## dpsA2 ferritin/Dps domain protein, Haloferax volcanii

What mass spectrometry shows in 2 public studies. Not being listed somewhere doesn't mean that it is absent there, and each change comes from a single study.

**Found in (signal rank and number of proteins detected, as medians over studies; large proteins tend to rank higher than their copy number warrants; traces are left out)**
- cultured cells; rank 210 of 2200 (1 study)

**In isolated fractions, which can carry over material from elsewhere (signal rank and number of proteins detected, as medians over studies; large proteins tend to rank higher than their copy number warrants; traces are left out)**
- cultured cells, soluble fraction; rank 240 of 2200 (1 study)
- cultured cells, membranes; rank 480 of 2200 (1 study)